Title: Danio rerio rab4a (Ras-related protein Rab-4A)

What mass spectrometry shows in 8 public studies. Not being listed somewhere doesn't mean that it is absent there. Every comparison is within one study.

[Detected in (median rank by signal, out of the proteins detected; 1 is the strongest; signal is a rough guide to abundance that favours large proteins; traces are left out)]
* brain: #170 of 800 (1 study)
* liver: #720 of 5200 (1 study)
* retina: #410 of 1300 (1 study)
* PAC2 cells: #1000 of 6400 (1 study)
* embryo: #2900 of 5700 (2 studies, 2500 to 3400)
* larva: #4000 of 6000 (1 study)
* larval trunk: #4700 of 6800 (1 study)